Mansc4 MANSC domain-containing protein 4 in Mus musculus

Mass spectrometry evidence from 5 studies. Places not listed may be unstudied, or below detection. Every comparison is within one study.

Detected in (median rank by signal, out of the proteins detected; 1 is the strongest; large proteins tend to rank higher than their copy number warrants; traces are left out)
- embryonic fibroblasts  no. 3600 of 7300 (2 studies, 2400 to 4900)
- cerebellum  no. 4800 of 6900 (1 study)
- gonadal white adipocytes  no. 5300 of 7600 (1 study)

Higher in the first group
- brain of C57BL/6J mice; 4 weeks vs 1 week of age: 1.5-fold (n=9)
- kidney of C57BL/6J mice; 4 weeks vs 1 week of age: 1.9-fold (n=10)